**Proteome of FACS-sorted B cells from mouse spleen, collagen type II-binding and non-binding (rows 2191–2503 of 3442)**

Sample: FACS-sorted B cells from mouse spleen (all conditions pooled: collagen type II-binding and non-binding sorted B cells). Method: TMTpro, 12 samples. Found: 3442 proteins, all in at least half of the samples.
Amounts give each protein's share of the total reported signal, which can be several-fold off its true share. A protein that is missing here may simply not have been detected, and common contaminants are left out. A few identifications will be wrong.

rank	symbol	protein_name	amount (ppm)
2191	Rtn3	Reticulon-3	43
2192	Spin1	Spindlin-1	43
2193	Fnbp4	Formin-binding protein 4	43
2194	Malt1	Mucosa-associated lymphoid tissue lymphoma translocation protein 1 homolog	43
2195	Mrps15	Small ribosomal subunit protein uS15m	43
2196	Epsti1	Epithelial-stromal interaction protein 1	43
2197	Rmdn1	Regulator of microtubule dynamics protein 1	43
2198	Sf3b4	Splicing factor 3B subunit 4	43
2199	Taf10	Transcription initiation factor TFIID subunit 10	43
2200	Rnaseh2a	Ribonuclease H2 subunit A	43
2201	Mtpap	Poly(A) RNA polymerase, mitochondrial	43
2202	Ddx50	ATP-dependent RNA helicase DDX50	43
2203	Letmd1	LETM1 domain-containing protein 1	43
2204	Dmap1	DNA methyltransferase 1-associated protein 1	43
2205	Gnpda1	Glucosamine-6-phosphate deaminase 1	43
2206	Kat8	Histone acetyltransferase KAT8	43
2207	Nup54	Nuclear pore complex protein Nup54	43
2208	Nosip	Nitric oxide synthase-interacting protein	43
2209	Dimt1	Dimethyladenosine transferase	43
2210	Rab30	Ras-related protein Rab-30	42
2211	Spr	Sepiapterin reductase	42
2212	Ebf1	Transcription factor COE1	42
2213	Tbc1d10c	Carabin	42
2214	Clasp2	CLIP-associating protein 2	42
2215	Ppil2	RING-type E3 ubiquitin-protein ligase PPIL2	42
2216	Ube2v2	Ubiquitin-conjugating enzyme E2 variant 2	42
2217	Mettl3	N(6)-adenosine-methyltransferase catalytic subunit METTL3	42
2218	Runx1	Runt-related transcription factor 1	42
2219	Taf5	Transcription initiation factor TFIID subunit 5	42
2220	Ckap5	Cytoskeleton-associated protein 5	42
2221	Tiprl	TIP41-like protein	42
2222	Gtf3c5	General transcription factor 3C polypeptide 5	42
2223	Brd2	Bromodomain-containing protein 2	42
2224	Nup85	Nuclear pore complex protein Nup85	42
2225	Slmap	Sarcolemmal membrane-associated protein	42
2226	Cyp1a2	Cytochrome P450 1A2	42
2227	Stag1	Cohesin subunit SA-1	42
2228	Synj2bp	Synaptojanin-2-binding protein	42
2229	Get3	ATPase GET3	42
2230	Vps16	Vacuolar protein sorting-associated protein 16 homolog	42
2231	Dhrs7	Dehydrogenase/reductase SDR family member 7	42
2232	Cwf19l2	CWF19-like protein 2	41
2233	Nol6	Nucleolar protein 6	41
2234	Polr2h	DNA-directed RNA polymerases I, II, and III subunit RPABC3	41
2235	Ppp4r2	Serine/threonine-protein phosphatase 4 regulatory subunit 2	41
2236	Itpa	Inosine triphosphate pyrophosphatase	41
2237	Wac	WW domain-containing adapter protein with coiled-coil	41
2238	Gga2	ADP-ribosylation factor-binding protein GGA2	41
2239	Trappc3	Trafficking protein particle complex subunit 3	41
2240	Arid4b	AT-rich interactive domain-containing protein 4B	41
2241	Adam17	Disintegrin and metalloproteinase domain-containing protein 17	41
2242	Ddx56	Probable ATP-dependent RNA helicase DDX56	41
2243	Satb1	DNA-binding protein SATB1	41
2244	Esyt2	Extended synaptotagmin-2	41
2245	Mvp	Major vault protein	41
2246	Pbdc1	Protein PBDC1	41
2247	Sdf2l1	Stromal cell-derived factor 2-like protein 1	40
2248	Acap2	Arf-GAP with coiled-coil, ANK repeat and PH domain-containing protein 2	40
2249	Dpm3	Dolichol-phosphate mannosyltransferase subunit 3	40
2250	Ccdc127	Coiled-coil domain-containing protein 127	40
2251	Arhgap15	Rho GTPase-activating protein 15	40
2252	Was	Actin nucleation-promoting factor WAS	40
2253	Steep1	STING ER exit protein	40
2254	Ccdc22	Coiled-coil domain-containing protein 22	40
2255	Hmg20a	High mobility group protein 20A	40
2256	Nae1	NEDD8-activating enzyme E1 regulatory subunit	40
2257	Mrps5	Small ribosomal subunit protein uS5m	40
2258	Pdlim1	PDZ and LIM domain protein 1	40
2259	Zmat2	Zinc finger matrin-type protein 2	40
2260	Diablo	Diablo IAP-binding mitochondrial protein	40
2261	Rragc	Ras-related GTP-binding protein C	40
2262	Cyp3a11/Cyp3a16	Cytochrome P450 3A11	40
2263	Gns	N-acetylglucosamine-6-sulfatase	40
2264	Arhgap26	Rho GTPase-activating protein 26	40
2265	Ubqln4	Ubiquilin-4	40
2266	Ahcyl1	S-adenosylhomocysteine hydrolase-like protein 1	40
2267	Trappc2l	Trafficking protein particle complex subunit 2-like protein	39
2268	Pwwp3a	PWWP domain-containing DNA repair factor 3A	39
2269	Tia1	Cytotoxic granule associated RNA binding protein TIA1	39
2270	Coq3	Ubiquinone biosynthesis O-methyltransferase, mitochondrial	39
2271	Auh	Methylglutaconyl-CoA hydratase, mitochondrial	39
2272	Ric8a	Chaperone Ric-8A	39
2273	Apip	Methylthioribulose-1-phosphate dehydratase	39
2274	Nek9	Serine/threonine-protein kinase Nek9	39
2275	Ppp4c	Serine/threonine-protein phosphatase 4 catalytic subunit	39
2276	Ciapin1	Anamorsin	39
2277	Ctr9	RNA polymerase-associated protein CTR9 homolog	39
2278	Msh3	DNA mismatch repair protein Msh3	39
2279	Cryzl1	Quinone oxidoreductase-like protein 1	39
2280	P01660	Ig kappa chain V-III region PC 3741/TEPC 111	39
2281	S100a10	Protein S100-A10	39
2282	Atp8a1	Phospholipid-transporting ATPase IA	38
2283	Iqsec1	IQ motif and SEC7 domain-containing protein 1	38
2284	Mccc1	Methylcrotonoyl-CoA carboxylase subunit alpha, mitochondrial	38
2285	Brd7	Bromodomain-containing protein 7	38
2286	Riox2	Ribosomal oxygenase 2	38
2287	Aatf	Protein AATF	38
2288	Ubqln1	Ubiquilin-1	38
2289	Naa50	N-alpha-acetyltransferase 50	38
2290	Rbm7	RNA-binding protein 7	38
2291	Hdhd5	Haloacid dehalogenase-like hydrolase domain-containing 5	38
2292	Nisch	Nischarin	38
2293	Emc7	Endoplasmic reticulum membrane protein complex subunit 7	38
2294	Ppp1r9b	Neurabin-2	38
2295	Rab8b	Ras-related protein Rab-8B	38
2296	Znf148	Zinc finger protein 148	38
2297	Llph	Protein LLP homolog	38
2298	Nop53	Ribosome biogenesis protein NOP53	37
2299	Mmut	Methylmalonyl-CoA mutase, mitochondrial	37
2300	Agps	Alkyldihydroxyacetonephosphate synthase, peroxisomal	37
2301	Gtf2e2	General transcription factor IIE subunit 2	37
2302	Sms	Spermine synthase	37
2303	Strip1	Striatin-interacting protein 1	37
2304	Npm3	Nucleoplasmin-3	37
2305	Top2a	DNA topoisomerase 2-alpha	37
2306	Aak1	AP2-associated protein kinase 1	37
2307	Ugdh	UDP-glucose 6-dehydrogenase	37
2308	Ptp4a2/Ptp4a1	Protein tyrosine phosphatase type IVA 2	37
2309	Ech1	Delta(3,5)-Delta(2,4)-dienoyl-CoA isomerase, mitochondrial	37
2310	Aadac	Arylacetamide deacetylase	37
2311	Itgb1	Integrin beta-1	37
2312	Yipf4	Protein YIPF4	37
2313	Mrpl44	Large ribosomal subunit protein mL44	37
2314	Selenoo	Protein adenylyltransferase SelO, mitochondrial	37
2315	Tor3a	Torsin-3A	37
2316	Npepl1	Probable aminopeptidase NPEPL1	36
2317	Nol11	Nucleolar protein 11	36
2318	Trpv2	Transient receptor potential cation channel subfamily V member 2	36
2319	Aldh16a1	Aldehyde dehydrogenase family 16 member A1	36
2320	Tsr1	Pre-rRNA-processing protein TSR1 homolog	36
2321	Grwd1	Glutamate-rich WD repeat-containing protein 1	36
2322	Dbr1	Lariat debranching enzyme	36
2323	Mrpl58	Large ribosomal subunit protein mL62	36
2324	Ube4a	Ubiquitin conjugation factor E4 A	36
2325	Myl4	Myosin light chain 4	36
2326	Taf6	Transcription initiation factor TFIID subunit 6	35
2327	Emg1	Ribosomal RNA small subunit methyltransferase NEP1	35
2328	Coa3	Cytochrome c oxidase assembly factor 3 homolog, mitochondrial	35
2329	Qki	KH domain-containing RNA-binding protein QKI	35
2330	Inpp5f	Phosphatidylinositide phosphatase SAC2	35
2331	Sco1	Protein SCO1 homolog, mitochondrial	35
2332	Pacsin1	Protein kinase C and casein kinase substrate in neurons protein 1	35
2333	Rida	2-iminobutanoate/2-iminopropanoate deaminase	35
2334	Pik3r1	Phosphatidylinositol 3-kinase regulatory subunit alpha	35
2335	Ppat	Amidophosphoribosyltransferase	35
2336	Gsk3a	Glycogen synthase kinase-3 alpha	35
2337	Ide	Insulin-degrading enzyme	35
2338	Tnpo3	Transportin-3	35
2339	Sp2	Transcription factor Sp2	35
2340	Osgep	tRNA N6-adenosine threonylcarbamoyltransferase	35
2341	Ganc	Neutral alpha-glucosidase C	34
2342	Mrpl49	Large ribosomal subunit protein mL49	34
2343	Irf5	Interferon regulatory factor 5	34
2344	Mcmbp	Mini-chromosome maintenance complex-binding protein	34
2345	Dcaf8	DDB1- and CUL4-associated factor 8	34
2346	Nsmce1	Non-structural maintenance of chromosomes element 1 homolog	34
2347	Fam3c	Protein FAM3C	34
2348	Arf5	ADP-ribosylation factor 5	34
2349	Aldh1a7	Aldehyde dehydrogenase, cytosolic 1	34
2350	Ubxn4	UBX domain-containing protein 4	34
2351	Ndufs5	NADH dehydrogenase [ubiquinone] iron-sulfur protein 5	34
2352	Tmx4	Thioredoxin-related transmembrane protein 4	34
2353	Ndufa13	NADH dehydrogenase [ubiquinone] 1 alpha subcomplex subunit 13	34
2354	Acox1	Peroxisomal acyl-coenzyme A oxidase 1	34
2355	Rexo2	Oligoribonuclease, mitochondrial	34
2356	Ppp6r1	Serine/threonine-protein phosphatase 6 regulatory subunit 1	34
2357	Ndufb6	NADH dehydrogenase [ubiquinone] 1 beta subcomplex subunit 6	34
2358	Slc9a7	Sodium/hydrogen exchanger 7	34
2359	Ctc1	CST complex subunit CTC1	34
2360	Twf1	Twinfilin-1	34
2361	Zfp1007	Zinc finger protein 1007	34
2362	Trmt10c	tRNA methyltransferase 10 homolog C	34
2363	Adh1	Alcohol dehydrogenase 1	34
2364	Pum3	Pumilio homolog 3	33
2365	Pdxk	Pyridoxal kinase	33
2366	Cep250	Centrosome-associated protein CEP250	33
2367	Ddx51	ATP-dependent RNA helicase DDX51	33
2368	Smarcd1	SWI/SNF-related matrix-associated actin-dependent regulator of chromatin subfamily D member 1	33
2369	Coq6	Ubiquinone biosynthesis monooxygenase COQ6, mitochondrial	33
2370	H1-6	Histone H1t	33
2371	As3mt	Arsenite methyltransferase	33
2372	Ttc5	Tetratricopeptide repeat protein 5	33
2373	Toe1	Target of EGR1 protein 1	33
2374	Bola2	BolA-like protein 2	33
2375	Agk	Acylglycerol kinase, mitochondrial	33
2376	Ndufb9	NADH dehydrogenase [ubiquinone] 1 beta subcomplex subunit 9	33
2377	Col6a6	Collagen alpha-6(VI) chain	33
2378	Shc1/Shc2	SHC-transforming protein 1	33
2379	Pcf11	Pre-mRNA cleavage complex 2 protein Pcf11	33
2380	Ptrh2	Peptidyl-tRNA hydrolase 2, mitochondrial	33
2381	Rngtt	mRNA-capping enzyme	33
2382	Ybx3	Y-box-binding protein 3	33
2383	Atp6v1g1	V-type proton ATPase subunit G 1	33
2384	Mrpl4	Large ribosomal subunit protein uL4m	33
2385	Fam50a	Protein FAM50A	33
2386	Pecam1	Platelet endothelial cell adhesion molecule	33
2387	Phf14	PHD finger protein 14	33
2388	Ppox	Protoporphyrinogen oxidase	33
2389	Slx9	Ribosome biogenesis protein SLX9 homolog	33
2390	Itgb7	Integrin beta-7	33
2391	Ddx55	ATP-dependent RNA helicase DDX55	33
2392	Scaf8	SR-related and CTD-associated factor 8	33
2393	Eps15l1	Epidermal growth factor receptor substrate 15-like 1	33
2394	Scaf4	SR-related and CTD-associated factor 4	32
2395	Ppig	Peptidyl-prolyl cis-trans isomerase G	32
2396	Pgrmc2	Membrane-associated progesterone receptor component 2	32
2397	Mapk3	Mitogen-activated protein kinase 3	32
2398	Dhfr	Dihydrofolate reductase	32
2399	Rbm42	RNA-binding protein 42	32
2400	Ddx24	ATP-dependent RNA helicase DDX24	32
2401	Rpa3	Replication protein A 14 kDa subunit	32
2402	Zdhhc13	Palmitoyltransferase ZDHHC13	32
2403	Macrod1	ADP-ribose glycohydrolase MACROD1	32
2404	Isca2	Iron-sulfur cluster assembly 2 homolog, mitochondrial	32
2405	Pip4k2b	Phosphatidylinositol 5-phosphate 4-kinase type-2 beta	32
2406	Nsmaf	Protein FAN	32
2407	Exosc2	Exosome complex component RRP4	32
2408	Btf3l4	Transcription factor BTF3 homolog 4	32
2409	Dip2b	Disco-interacting protein 2 homolog B	32
2410	Znf830	Zinc finger protein 830	32
2411	Acbd3	Golgi resident protein GCP60	32
2412	Faf2	FAS-associated factor 2	32
2413	Gbp11	Guanylate binding protein 11	32
2414	Crtc2	CREB-regulated transcription coactivator 2	32
2415	Tbl1x	F-box-like/WD repeat-containing protein TBL1X	32
2416	Atp6v1c1	V-type proton ATPase subunit C 1	32
2417	Cdc23	Cell division cycle protein 23 homolog	32
2418	Eef1e1	Eukaryotic translation elongation factor 1 epsilon-1	32
2419	Nedd9	Enhancer of filamentation 1	32
2420	Aacs	Acetoacetyl-CoA synthetase	32
2421	Xpo7	Exportin-7	32
2422	Naa10	N-alpha-acetyltransferase 10	32
2423	Rock2	Rho-associated protein kinase 2	31
2424	Dera	Deoxyribose-phosphate aldolase	31
2425	Brix1	Ribosome biogenesis protein BRX1 homolog	31
2426	Fxn	Frataxin, mitochondrial	31
2427	Brd3	Bromodomain-containing protein 3	31
2428	Trim34a/Trim34b	E3 ubiquitin-protein ligase TRIM34A	31
2429	Usp9x	Ubiquitin carboxyl-terminal hydrolase 9X	31
2430	Ube2k	Ubiquitin-conjugating enzyme E2 K	31
2431	Cdc16	Cell division cycle protein 16 homolog	31
2432	Ccdc51	Mitochondrial potassium channel	31
2433	Cep170	Centrosomal protein of 170 kDa	31
2434	Dhx30	ATP-dependent RNA helicase DHX30	31
2435	Mettl16	RNA N(6)-adenosine-methyltransferase METTL16	31
2436	Coq9	Ubiquinone biosynthesis protein COQ9, mitochondrial	31
2437	Serpina3k	Serine protease inhibitor A3K	31
2438	Taf9/Taf9b	Transcription initiation factor TFIID subunit 9	31
2439	Mios	GATOR2 complex protein MIOS	31
2440	Drg1	Developmentally-regulated GTP-binding protein 1	31
2441	Chmp1a	Charged multivesicular body protein 1a	31
2442	Txnl1	Thioredoxin-like protein 1	31
2443	Tgtp1/Tgtp2	T-cell-specific guanine nucleotide triphosphate-binding protein 1	31
2444	Nudt21	Cleavage and polyadenylation specificity factor subunit 5	31
2445	Ccnk	Cyclin-K	31
2446	Gmppb	Mannose-1-phosphate guanylyltransferase catalytic subunit beta	31
2447	Kdm5a	Lysine-specific demethylase 5A	31
2448	Pacs1	Phosphofurin acidic cluster sorting protein 1	31
2449	Qrsl1	Glutamyl-tRNA(Gln) amidotransferase subunit A, mitochondrial	31
2450	Rsu1	Ras suppressor protein 1	31
2451	Ppp1r2	Protein phosphatase inhibitor 2	31
2452	Wdr70	WD repeat-containing protein 70	31
2453	Sec24b	SEC24 homolog B, COPII coat complex component	31
2454	Ralgps2	Ras-specific guanine nucleotide-releasing factor RalGPS2	31
2455	Iba57	Iron-sulfur cluster assembly factor IBA57, mitochondrial	31
2456	Ppp3cb	Serine/threonine-protein phosphatase 2B catalytic subunit beta isoform	30
2457	Gpx4	Phospholipid hydroperoxide glutathione peroxidase GPX4	30
2458	Arhgap9	Rho GTPase activating protein 9	30
2459	Otulin	Ubiquitin thioesterase otulin	30
2460	Srp14	Signal recognition particle 14 kDa protein	30
2461	Atp6v1e1/Atp6v1e2	V-type proton ATPase subunit E 1	30
2462	Phip	PH-interacting protein	30
2463	Zcrb1	Zinc finger CCHC-type and RNA-binding motif-containing protein 1	30
2464	Hibadh	3-hydroxyisobutyrate dehydrogenase, mitochondrial	30
2465	Max	Protein max	30
2466	Ddrgk1	DDRGK domain-containing protein 1	30
2467	Ciao3	Cytosolic iron-sulfur assembly component 3	30
2468	Ndufab1	Acyl carrier protein, mitochondrial	30
2469	Psme3ip1	PSME3-interacting protein	30
2470	Prr14	Proline-rich protein 14	30
2471	Czib	CXXC motif containing zinc binding protein	30
2472	Trim12c	Tripartite motif-containing 12C	30
2473	Mapk14	Mitogen-activated protein kinase 14	30
2474	Ugt2b1	UDP-glucuronosyltransferase	30
2475	Spag7	Sperm-associated antigen 7	30
2476	Mrps27	Small ribosomal subunit protein mS27	30
2477	Trmt112	Multifunctional methyltransferase subunit TRM112-like protein	30
2478	Nelfe	Negative elongation factor E	30
2479	Uvrag	UV radiation resistance-associated protein	29
2480	Ncoa5	Nuclear receptor coactivator 5	29
2481	Mrpl37	Large ribosomal subunit protein mL37	29
2482	Cdt1	DNA replication factor Cdt1	29
2483	Slc27a2	Long-chain fatty acid transport protein 2	29
2484	Sh3gl1	Endophilin-A2	29
2485	Prkag1	5'-AMP-activated protein kinase subunit gamma-1	29
2486	Cpox	Oxygen-dependent coproporphyrinogen-III oxidase, mitochondrial	29
2487	Atox1	Copper transport protein ATOX1	29
2488	Rela	Transcription factor p65	29
2489	Anxa3	Annexin A3	29
2490	A430005L14Rik	UPF0688 protein C1orf174 homolog	29
2491	Abr	Active breakpoint cluster region-related protein	29
2492	Spen	Msx2-interacting protein	29
2493	Ss18	Protein SSXT	29
2494	Chst3	Carbohydrate sulfotransferase 3	29
2495	Virma	Protein virilizer homolog	29
2496	Ptrhd1	Putative peptidyl-tRNA hydrolase PTRHD1	29
2497	Ddt	D-dopachrome decarboxylase	29
2498	Itga4	Integrin alpha-4	29
2499	Praf2	PRA1 family protein 2	29
2500	Fyttd1	UAP56-interacting factor	29
2501	Zcchc8	Zinc finger CCHC domain-containing protein 8	29
2502	Ncstn	Nicastrin	29
2503	Ubr4	E3 ubiquitin-protein ligase UBR4	28